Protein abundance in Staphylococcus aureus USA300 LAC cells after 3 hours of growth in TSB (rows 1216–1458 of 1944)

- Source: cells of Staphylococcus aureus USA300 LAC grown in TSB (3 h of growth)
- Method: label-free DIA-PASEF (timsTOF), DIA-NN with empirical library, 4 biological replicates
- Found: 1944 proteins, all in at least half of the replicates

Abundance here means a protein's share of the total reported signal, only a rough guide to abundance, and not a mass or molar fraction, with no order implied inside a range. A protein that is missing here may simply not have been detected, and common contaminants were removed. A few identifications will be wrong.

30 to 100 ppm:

| gene name | description |
| --- | --- |
| acpS | Holo-[acyl-carrier-protein] synthase |
| addB | ATP-dependent helicase/deoxyribonuclease subunit B |
| araB | Ribulokinase |
| arcC3 | Carbamate kinase 3 |
| argF | Ornithine carbamoyltransferase |
| arlR | Response regulator ArlR |
| aroB | 3-dehydroquinate synthase |
| aroD | 3-dehydroquinate dehydratase |
| aroE | Shikimate dehydrogenase (NADP(+)) |
| aroK | Shikimate kinase |
| betA | Oxygen-dependent choline dehydrogenase |
| betB | Betaine-aldehyde dehydrogenase |
| bglA | 6-phospho-beta-glucosidase |
| birA | Bifunctional ligase/repressor BirA |
| cap5P | UDP-N-acetylglucosamine 2-epimerase (non-hydrolyzing) |
| corA | Magnesium transport protein CorA |
| crtN | 4,4'-diapophytoene desaturase (4,4'-diaponeurosporene-forming) |
| cysM | cysteine synthase |
| dapB | 4-hydroxy-tetrahydrodipicolinate reductase |
| dnaE | DNA polymerase III subunit alpha |
| dps | General stress protein 20U |
| drp35 | Lactonase drp35 |
| ecfA1 | Energy-coupling factor transporter ATP-binding protein EcfA1 |
| ecfA2 | Energy-coupling factor transporter ATP-binding protein EcfA2 |
| ecfT | Energy-coupling factor transporter transmembrane protein EcfT |
| epiB | Lantibiotic epidermin biosynthesis protein EpiB |
| epiF | Lantibiotic epidermin immunity protein F |
| esxB | Type VII secretion system extracellular protein B |
| esxD | Type VII secretion system extracellular protein D |
| folA | Dihydrofolate reductase |
| folK | 2-amino-4-hydroxy-6-hydroxymethyldihydropteridine diphosphokinase |
| ftsL | Cell division protein FtsL |
| gcvH | Glycine cleavage system H protein |
| glcT | Protein GlcT |
| glpT | Glycerol-3-phosphate transporter |
| gltD | Glutamate synthase, small subunit |
| gtfA | UDP-N-acetylglucosamine--peptide N-acetylglucosaminyltransferase GtfA subunit |
| gtfB | UDP-N-acetylglucosamine--peptide N-acetylglucosaminyltransferase stabilizing protein GtfB |
| holB | DNA polymerase III subunit delta' |
| hptR | Transcriptional regulatory protein HptR |
| ilvA | L-threonine dehydratase biosynthetic IlvA |
| ilvB | Acetolactate synthase |
| ilvD | Dihydroxy-acid dehydratase |
| isdC | Iron-regulated surface determinant protein C |
| isdE | High-affinity heme uptake system protein IsdE |
| isdH | Iron-regulated surface determinant protein H |
| lipL | Octanoyl-[GcvH]:protein N-octanoyltransferase |
| lukF-PV | Panton-Valentine leukocidin, LukF-PV |
| lytS | Sensor histidine kinase/phosphatase LytS |
| mazF | Endoribonuclease MazF |
| menC | o-succinylbenzoate synthase |
| mgtE | Magnesium transporter MgtE |
| mnhE1 | Na(+)/H(+) antiporter subunit E1 |
| moaA | GTP 3',8-cyclase |
| mobA | Probable molybdenum cofactor guanylyltransferase |
| moeB | Molybdopterin biosynthesis protein B |
| mutM | Formamidopyrimidine-DNA glycosylase |
| nadD | Probable nicotinate-nucleotide adenylyltransferase |
| nanE | Putative N-acetylmannosamine-6-phosphate 2-epimerase |
| narH | Respiratory nitrate reductase, beta subunit |
| nrdR | Transcriptional repressor NrdR |
| nreB | Oxygen sensor histidine kinase NreB |
| nth | Endonuclease III |
| nuc | Thermonuclease |
| pfoR | Perfringolysin O regulator protein |
| pgsA | CDP-diacylglycerol--glycerol-3-phosphate 3-phosphatidyltransferase |
| priA | Replication restart protein PriA |
| prmC | Release factor glutamine methyltransferase |
| qoxC | Probable quinol oxidase subunit 3 |
| queH | Epoxyqueuosine reductase QueH |
| recG | ATP-dependent DNA helicase RecG |
| recJ | Single-stranded-DNA-specific exonuclease RecJ |
| rimP | Ribosome maturation factor RimP |
| rnhC | Ribonuclease HIII |
| rnmV | Ribonuclease M5 |
| rot | HTH-type transcriptional regulator rot |
| rsmI | Ribosomal RNA small subunit methyltransferase I |
| sarT | Staphylococcal accessory regulator T |
| SAUSA300_0013 | Putative membrane protein |
| SAUSA300_0022 | YycH protein |
| SAUSA300_0023 | YycI protein |
| SAUSA300_0024 | Metallo-beta-lactamase family protein |
| SAUSA300_0030 | Putative glycerophosphoryl diester phosphodiesterase |
| SAUSA300_0031 | MaoC-like domain-containing protein |
| SAUSA300_0041 | ACP synthase |
| SAUSA300_0081 | TIGR04141 family sporadically distributed protein |
| SAUSA300_0086 | Uncharacterized protein |
| SAUSA300_0097 | DNA2/NAM7 helicase-like C-terminal domain-containing protein |
| SAUSA300_0203 | Putative lipoprotein |
| SAUSA300_0271 | ABC transporter, ATP-binding protein |
| SAUSA300_0277 | Putative staphyloxanthin biosynthesis protein |
| SAUSA300_0281 | Type VII secretion system accessory factor EsaB |
| SAUSA300_0286 | Type VII secretion system protein EsaE |
| SAUSA300_0293 | TIGR01741 family protein |
| SAUSA300_0298 | TIGR01741 family protein |
| SAUSA300_0299 | TIGR01741 family protein |
| SAUSA300_0303 | Putative lipoprotein |
| SAUSA300_0309 | Putative hemin import ATP-binding protein HrtA |
| SAUSA300_0325 | Glycine cleavage H-protein |
| SAUSA300_0343 | Acetyltransferase, GNAT family |
| SAUSA300_0350 | Transcriptional regulator, Cro/CI family-related protein |
| SAUSA300_0356 | Cyclase family protein |
| SAUSA300_0361 | ParB-like partition protein |
| SAUSA300_0363 | Cytosolic protein |
| SAUSA300_0375 | phosphoglycerate mutase (2,3-diphosphoglycerate-dependent) |
| SAUSA300_0427 | Na+-translocating membrane potential-generating system MpsC domain-containing protein |
| SAUSA300_0441 | Acetyltransferase, GNAT family |
| SAUSA300_0443 | YibE/F-like protein |
| SAUSA300_0503 | Transcriptional regulator, gntR family protein |
| SAUSA300_0508 | Excinuclease ABC subunit B |
| SAUSA300_0529 | RNA-binding protein SAUSA300_0529 |
| SAUSA300_0558 | Putative proline/betaine transporter |
| SAUSA300_0580 | DUF443 domain-containing protein |
| SAUSA300_0638 | phosphoenolpyruvate--glycerone phosphotransferase |
| SAUSA300_0641 | Putative lipase/esterase |
| SAUSA300_0659 | Sugar efflux transporter |
| SAUSA300_0667 | UPF0178 protein SAUSA300_0667 |
| SAUSA300_0673 | Cobalamin synthesis protein/P47K family protein |
| SAUSA300_0674 | Oxidoreductase, aldo/keto reductase family |
| SAUSA300_0679 | Uncharacterized protein |
| SAUSA300_0700 | Aminodeoxychorismate lyase |
| SAUSA300_0724 | Putative lipoprotein |
| SAUSA300_0729 | Integral membrane protein |
| SAUSA300_0731 | Glycosyl transferase, group 4 family protein |
| SAUSA300_0746 | TPR domain protein |
| SAUSA300_0783 | Phosphoglycerate mutase family protein |
| SAUSA300_0807 | Pathogenicity island protein |
| SAUSA300_0824 | CNNM transmembrane domain-containing protein |
| SAUSA300_0825 | Probable nitronate monooxygenase |
| SAUSA300_0828 | 5'-nucleotidase family protein |
| SAUSA300_0922 | Membrane protein, TerC family |
| SAUSA300_0945 | isochorismate synthase |
| SAUSA300_0956 | GCN5-related N-acetyltransferase |
| SAUSA300_0977 | Cobalt transport family protein |
| SAUSA300_0986 | Cytochrome D ubiquinol oxidase, subunit I |
| SAUSA300_0997 | UPF0223 protein SAUSA300_0997 |
| SAUSA300_1010 | DUF2197 domain-containing protein |
| SAUSA300_1012 | UPF0358 protein SAUSA300_1012 |
| SAUSA300_1022 | DUF7147 domain-containing protein |
| SAUSA300_1040 | Cell division protein ZapA |
| SAUSA300_1064 | Transporter, TRAP family |
| SAUSA300_1081 | Purine nucleoside phosphorylase |
| SAUSA300_1088 | Glyoxalase family protein |
| SAUSA300_1173 | Putative acetoacetyl-CoA reductase |
| SAUSA300_1199 | Putative aluminium resistance protein |
| SAUSA300_1203 | DNA-binding protein |
| SAUSA300_1204 | DNA-binding protein |
| SAUSA300_1215 | Uncharacterized protein |
| SAUSA300_1258 | Tautomerase |
| SAUSA300_1291 | Uncharacterized hydrolase SAUSA300_1291 |
| SAUSA300_1324 | Probable queuosine precursor transporter |
| SAUSA300_1334 | Putative membrane protein |
| SAUSA300_1335 | DUF4889 domain-containing protein |
| SAUSA300_1338 | UPF0398 protein SAUSA300_1338 |
| SAUSA300_1342 | YpoC-like domain-containing protein |
| SAUSA300_1348 | PolyA polymerase |
| SAUSA300_1434 | PhiSLT ORF104a-like protein, repressor |
| SAUSA300_1436 | PhiSLT ORF144-like protein, putative lipoprotein |
| SAUSA300_1451 | Oxidoreductase, short-chain dehydrogenase/reductase family |
| SAUSA300_1456 | Alpha-amylase |
| SAUSA300_1462 | Putative aromatic acid exporter C-terminal domain-containing protein |
| SAUSA300_1510 | 5-formyltetrahydrofolate cyclo-ligase |
| SAUSA300_1537 | Ribosomal RNA small subunit methyltransferase E |
| SAUSA300_1566 | Carboxyltransferase domain-containing protein |
| SAUSA300_1623 | Uncharacterized protein |
| SAUSA300_1668 | OsmC/Ohr family protein |
| SAUSA300_1671 | HAD family hydrolase |
| SAUSA300_1689 | UPF0354 protein SAUSA300_1689 |
| SAUSA300_1699 | Pseudouridine synthase |
| SAUSA300_1750 | SMEK domain-containing protein |
| SAUSA300_1796 | UPF0754 membrane protein SAUSA300_1796 |
| SAUSA300_1802 | Uncharacterized protein |
| SAUSA300_1808 | Amino acid ABC transporter, permease/substrate-binding protein |
| SAUSA300_1846 | Aromatic acid exporter family protein |
| SAUSA300_1847 | Putative multidrug export ATP-binding/permease protein SAUSA300_1847 |
| SAUSA300_1870 | UPF0421 protein SAUSA300_1870 |
| SAUSA300_1871 | Uncharacterized protein |
| SAUSA300_1888 | His repressor |
| SAUSA300_1895 | Nitric oxide synthase oxygenase |
| SAUSA300_1905 | Peptidase C45 hydrolase domain-containing protein |
| SAUSA300_1910 | Putative membrane protein |
| SAUSA300_1914 | GntR family regulatory protein |
| SAUSA300_1976 | Probable succinyl-diaminopimelate desuccinylase |
| SAUSA300_1978 | Ferric hydroxamate receptor |
| SAUSA300_1980 | Acetyltransferase, GNAT family |
| SAUSA300_1987 | Hydrolase, carbon-nitrogen family |
| SAUSA300_2030 | Putative membrane protein |
| SAUSA300_2043 | Copper-sensing transcriptional repressor CsoR |
| SAUSA300_2077 | Uncharacterized protein |
| SAUSA300_2164 | Uncharacterized protein |
| SAUSA300_2209 | Uncharacterized protein |
| SAUSA300_2260 | Inositol monophosphatase family protein |
| SAUSA300_2276 | Peptidase, M20/M25/M40 family |
| SAUSA300_2284 | Uncharacterized protein |
| SAUSA300_2298 | Quinolone resistance protein NorB |
| SAUSA300_2300 | Transcriptional regulator, TetR family |
| SAUSA300_2314 | CDP-glycerol glycerophosphotransferase family protein |
| SAUSA300_2321 | Putative membrane protein |
| SAUSA300_2326 | Transcription regulatory protein |
| SAUSA300_2363 | Cation efflux family protein |
| SAUSA300_2386 | Beta-lactamase |
| SAUSA300_2430 | Uncharacterized lipoprotein SAUSA300_2430 |
| SAUSA300_2445 | Transcriptional regulator, MerR family |
| SAUSA300_2448 | Putative membrane protein |
| SAUSA300_2452 | Transcriptional regulator, MarR family |
| SAUSA300_2459 | Transcriptional regulator, MarR family |
| SAUSA300_2461 | Glyoxalase family protein |
| SAUSA300_2464 | Hydrolase, haloacid dehalogenase-like family |
| SAUSA300_2468 | Acetyltransferase, GNAT family |
| SAUSA300_2475 | Acyl-CoA thioesterase |
| SAUSA300_2480 | Transcriptional regulator, LysR family |
| SAUSA300_2485 | Methylated-DNA--protein-cysteine methyltransferase |
| SAUSA300_2496 | D-lactate dehydrogenase |
| SAUSA300_2497 | Aminotransferase |
| SAUSA300_2513 | NmrA-like domain-containing protein |
| SAUSA300_2514 | DUF2316 family protein |
| SAUSA300_2515 | HTH-type transcriptional regulator SAUSA300_2515 |
| SAUSA300_2547 | HTH-type transcriptional regulator |
| SAUSA300_2559 | DNA-binding response regulator |
| SAUSA300_2579 | N-acetylmuramoyl-L-alanine amidase domain protein |
| SAUSA300_2581 | Putative surface anchored protein |
| SAUSA300_2586 | Accessory secretory protein Asp2 |
| SAUSA300_2617 | Putative cobalt ABC transporter, ATP-binding protein |
| scdA | Iron-sulfur cluster repair protein ScdA |
| sdaAB | L-serine deaminase |
| secA2 | Protein translocase subunit SecA 2 |
| secG | Protein-export membrane protein SecG |
| spxH | ClpXP adapter protein SpxH |
| sspB | Cysteine protease |
| tadA | tRNA-specific adenosine deaminase |
| tagB | Teichoic acid biosynthesis protein B |
| tdcB | L-threonine dehydratase catabolic TdcB |
| tenA | Aminopyrimidine aminohydrolase |
| thiE | Thiamine-phosphate synthase |
| thrB | Homoserine kinase |
| tilS | tRNA(Ile)-lysidine synthase |
| treC | Alpha,alpha-phosphotrehalase |
| treP | PTS system, trehalose-specific IIBC component |
| trhO | tRNA uridine(34) hydroxylase |
| ureC | Urease subunit alpha |
| uvrC | UvrABC system protein C |
| vga | ABC transporter, ATP-binding protein |
| xerD | Tyrosine recombinase XerD |